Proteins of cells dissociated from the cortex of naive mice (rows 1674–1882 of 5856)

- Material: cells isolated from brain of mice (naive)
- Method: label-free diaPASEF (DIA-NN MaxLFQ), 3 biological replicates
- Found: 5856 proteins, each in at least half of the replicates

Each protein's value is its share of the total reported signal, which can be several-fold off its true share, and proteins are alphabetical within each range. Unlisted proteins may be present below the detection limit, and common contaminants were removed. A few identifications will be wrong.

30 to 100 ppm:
- A2ml1, Alpha-2-macroglobulin-like protein 1
- Abhd16a, Phosphatidylserine lipase ABHD16A
- Abhd6, Monoacylglycerol lipase ABHD6
- Acaa1a, 3-ketoacyl-CoA thiolase A, peroxisomal
- Aco1, Cytoplasmic aconitate hydratase
- Acsl1, Long-chain-fatty-acid--CoA ligase 1
- Adgrl3, Adhesion G protein-coupled receptor L3
- Agpat1, 1-acyl-sn-glycerol-3-phosphate acyltransferase alpha
- Ahcyl1, S-adenosylhomocysteine hydrolase-like protein 1
- Akap11, A kinase (PRKA) anchor protein 11
- Aldh18a1, Delta-1-pyrroline-5-carboxylate synthase
- Aldh1b1, Aldehyde dehydrogenase X, mitochondrial
- Aldh3a2, Aldehyde dehydrogenase family 3 member A2
- Anxa2, Annexin A2
- Apmap, Adipocyte plasma membrane-associated protein
- Appl1, DCC-interacting protein 13-alpha
- Arhgap10, Rho GTPase-activating protein 10
- Arhgap39, Rho GTPase-activating protein 39
- Arhgef7, Rho guanine nucleotide exchange factor 7
- Arl6ip1, ADP-ribosylation factor-like protein 6-interacting protein 1
- Arl8b, ADP-ribosylation factor-like protein 8B
- Arsb, Arylsulfatase B
- Asah1, Acid ceramidase
- Astn1, Astrotactin-1
- Atpaf1, ATP synthase mitochondrial F1 complex assembly factor 1
- Bzw1, eIF5-mimic protein 2
- Cacna2d3, Voltage-dependent calcium channel subunit alpha-2/delta-3
- Cacng3, Voltage-dependent calcium channel gamma-3 subunit
- Camkk2, Calcium/calmodulin-dependent protein kinase kinase 2
- Capza1, F-actin-capping protein subunit alpha-1
- Ccdc177, Coiled-coil domain-containing protein 177
- Cep170b, Centrosomal protein of 170 kDa protein B
- Cfap36, Cilia- and flagella-associated protein 36
- Chek1, Serine/threonine-protein kinase Chk1
- Ckap5, Cytoskeleton-associated protein 5
- Cldn11, Claudin-11
- Clip1, CAP-Gly domain-containing linker protein 1
- Cnot3, CCR4-NOT transcription complex subunit 3
- Cntfr, Ciliary neurotrophic factor receptor subunit alpha
- Cpe, Carboxypeptidase E
- Cplx3, Complexin-3
- Cracdl, Capping protein-inhibiting regulator of actin-like
- Cryab, Alpha-crystallin B chain
- Cryl1, Lambda-crystallin homolog
- Cul3, Cullin-3
- Cuta, Protein CutA
- Cyria, CYFIP-related Rac1 interactor A
- D1Pas1/Ddx3y/Ddx3x, Putative ATP-dependent RNA helicase Pl10
- D430041D05Rik, RIKEN cDNA D430041D05 gene
- Dab2ip, Disabled homolog 2-interacting protein
- Dbt, Lipoamide acyltransferase component of branched-chain alpha-keto acid dehydrogenase complex, mitochondrial
- Dctn6, Dynactin subunit 6
- Dcun1d1, DCN1-like protein 1
- Ddx1, ATP-dependent RNA helicase DDX1
- Ddx24, ATP-dependent RNA helicase DDX24
- Ddx5, Probable ATP-dependent RNA helicase DDX5
- Diras1, GTP-binding protein Di-Ras1
- Dtnb/Dtna, Dystrobrevin beta
- Dtymk, Thymidylate kinase
- Efnb2, Ephrin-B2
- Eif1/Eif1b, Eukaryotic translation initiation factor 1
- Eif3a, Eukaryotic translation initiation factor 3 subunit A
- Eif3l, Eukaryotic translation initiation factor 3 subunit L
- Eipr1, EARP and GARP complex-interacting protein 1
- Exoc6b, Exocyst complex component 6B
- Exosc6, Exosome complex component MTR3
- Extl2, Exostosin-like 2
- Fahd1, Oxaloacetate tautomerase FAHD1, mitochondrial
- Fdx2, Ferredoxin-2, mitochondrial
- Fn1, Fibronectin
- G6pd2/G6pdx, Glucose-6-phosphate 1-dehydrogenase 2
- Glrx3, Glutaredoxin-3
- Gnal, Guanine nucleotide-binding protein G(olf) subunit alpha
- Grik1, Glutamate receptor ionotropic, kainate 1
- Grk2, Beta-adrenergic receptor kinase 1
- Gspt1, Eukaryotic peptide chain release factor GTP-binding subunit ERF3A
- Gucy1b1, Guanylate cyclase soluble subunit beta-1
- Hibch, 3-hydroxyisobutyryl-CoA hydrolase, mitochondrial
- Hip1r, Huntingtin-interacting protein 1-related protein
- Hnmt, Histamine N-methyltransferase
- Hsd17b12, Very-long-chain 3-oxoacyl-CoA reductase
- Htt, Huntingtin
- Igfbp6, Insulin-like growth factor-binding protein 6
- Ipo5, Importin-5
- Kcnq2, Potassium voltage-gated channel subfamily KQT member 2
- Kif1a, Kinesin-like protein KIF1A
- Klc1, Kinesin light chain 1
- Lama3, Laminin subunit alpha-3
- Lcmt1, Leucine carboxyl methyltransferase 1
- Lgalsl, Galectin-related protein
- Lox, Protein-lysine 6-oxidase
- Lrrc7, Leucine-rich repeat-containing protein 7
- Lrrcc1, Leucine-rich repeat and coiled-coil domain-containing protein 1
- Lzic, Protein LZIC
- Map2k4, Dual specificity mitogen-activated protein kinase kinase 4
- Map4, Microtubule-associated protein 4
- Mark2, Serine/threonine-protein kinase MARK2
- Matr3, Matrin-3
- Mcts1, Malignant T-cell-amplified sequence 1
- Mecr, Enoyl-[acyl-carrier-protein] reductase, mitochondrial
- Mras, Ras-related protein M-Ras
- Mrpl12, Large ribosomal subunit protein bL12m
- Msn, Moesin
- Mtch1, Mitochondrial carrier homolog 1
- Mtdh, Protein LYRIC
- Mtfp1, Mitochondrial fission process protein 1
- Myo9a, Unconventional myosin-IXa
- Nap1l4, Nucleosome assembly protein 1-like 4
- Ncln, BOS complex subunit NCLN
- Ndufa1, NADH dehydrogenase [ubiquinone] 1 alpha subcomplex subunit 1
- Nedd4, E3 ubiquitin-protein ligase NEDD4
- Nol3, Nucleolar protein 3
- Nwd2, NACHT and WD repeat domain-containing protein 2
- Ociad1, OCIA domain-containing protein 1
- Osbpl1a, Oxysterol-binding protein-related protein 1
- Oxsr1, Serine/threonine-protein kinase OSR1
- Paip1, Polyadenylate-binding protein-interacting protein 1
- Pck2, Phosphoenolpyruvate carboxykinase [GTP], mitochondrial
- Pdk2, [Pyruvate dehydrogenase (acetyl-transferring)] kinase isozyme 2, mitochondrial
- Pdlim5, PDZ and LIM domain protein 5
- Pdpk1, 3-phosphoinositide-dependent protein kinase 1
- Pex1, Peroxisomal ATPase PEX1
- Pggt1b, Geranylgeranyl transferase type-1 subunit beta
- Picalm, Phosphatidylinositol-binding clathrin assembly protein
- Pip4k2a, Phosphatidylinositol 5-phosphate 4-kinase type-2 alpha
- Pithd1, PITH domain-containing protein 1
- Plxna4, Plexin-A4
- Ppa2, Inorganic pyrophosphatase 2, mitochondrial
- Ppp2ca, Serine/threonine-protein phosphatase 2A catalytic subunit alpha isoform
- Ppp2r5d, Serine/threonine-protein phosphatase 2A 56 kDa regulatory subunit
- Ppp3cc, Serine/threonine-protein phosphatase 2B catalytic subunit gamma isoform
- Prepl, Prolyl endopeptidase-like
- Prpf19, Pre-mRNA-processing factor 19
- Prrt1, Proline-rich transmembrane protein 1
- Prune2, Protein prune homolog 2
- Psmd9, 26S proteasome non-ATPase regulatory subunit 9
- Ptk2, Focal adhesion kinase 1
- Ptpn13, Tyrosine-protein phosphatase non-receptor type 13
- Ptprd, Receptor-type tyrosine-protein phosphatase delta
- Ptrh1, Probable peptidyl-tRNA hydrolase
- Rab4a, Ras-related protein Rab-4A
- Rab5a, Ras-related protein Rab-5A
- Rabep1, Rab GTPase-binding effector protein 1
- Rapgef2, Rap guanine nucleotide exchange factor 2
- Rb1cc1, RB1-inducible coiled-coil protein 1
- Rbmx, RNA-binding motif protein, X chromosome
- Rcn2, Reticulocalbin-2
- Relch, RAB11-binding protein RELCH
- Rgs17, Regulator of G-protein signaling 17
- Rnh1, Ribonuclease inhibitor
- Rnpep, Aminopeptidase B
- Romo1, Reactive oxygen species modulator 1
- Rpl11, Large ribosomal subunit protein uL5
- Rpl21, Large ribosomal subunit protein eL21
- Rpl31, Large ribosomal subunit protein eL31
- Rpl5, Large ribosomal subunit protein uL18
- S100a6, Protein S100-A6
- Scamp3, Secretory carrier-associated membrane protein 3
- Sdhd, Succinate dehydrogenase [ubiquinone] cytochrome b small subunit, mitochondrial
- Sec14l2, SEC14-like protein 2
- Sec31a, Protein transport protein Sec31A
- Sh3bgrl, Adapter Sh3bgrl
- Skt, Sickle tail protein
- Slc25a27, Mitochondrial uncoupling protein 4
- Slc27a4, Long-chain fatty acid transport protein 4
- Slc39a10, Zinc transporter ZIP10
- Slc39a6, Zinc transporter ZIP6
- Slc9a6, Sodium/hydrogen exchanger 6
- Snph, Syntaphilin
- Snx1, Sorting nexin-1
- Snx5, Sorting nexin-5
- Sord, Sorbitol dehydrogenase
- Sptlc1, Serine palmitoyltransferase 1
- Srr, Serine racemase
- Srsf7, Serine/arginine-rich splicing factor 7
- Stim1, Stromal interaction molecule 1
- Stt3b, Dolichyl-diphosphooligosaccharide--protein glycosyltransferase subunit STT3B
- Stx6, Syntaxin-6
- Syt7, Synaptotagmin-7
- Tbcb, Tubulin-folding cofactor B
- Tceal5, Transcription elongation factor A protein-like 5
- Tenm1, Teneurin-1
- Tfam, Transcription factor A, mitochondrial
- Thbs1, Thrombospondin-1
- Them6, Protein THEM6
- Timm8b, Mitochondrial import inner membrane translocase subunit Tim8 B
- Tmod1, Tropomodulin-1
- Tmx2, Thioredoxin-related transmembrane protein 2
- Tpd52l2, Tumor protein D54
- Trappc5, Trafficking protein particle complex subunit 5
- Trappc6b, Trafficking protein particle complex subunit 6B
- Trip11, Thyroid hormone receptor interactor 11
- Tsg101, Tumor susceptibility gene 101 protein
- Tuba8, Tubulin alpha-8 chain
- Tusc2, Tumor suppressor candidate 2
- Txndc5, Thioredoxin domain-containing protein 5
- Ube2i, SUMO-conjugating enzyme UBC9
- Ube2o, (E3-independent) E2 ubiquitin-conjugating enzyme UBE2O
- Ubl4a, Ubiquitin-like protein 4A
- Ufm1, Ubiquitin-fold modifier 1
- Uggt1, UDP-glucose:glycoprotein glucosyltransferase 1
- Vcan, Versican core protein
- Vipas39, Spermatogenesis-defective protein 39 homolog
- Vps41, Vacuolar protein sorting-associated protein 41 homolog
- Vps51, Vacuolar protein sorting-associated protein 51 homolog
- Wasl, Actin nucleation-promoting factor WASL
- Wdr54, WD repeat-containing protein 54
- Wdr77, Methylosome protein WDR77
- Xpo1, Exportin-1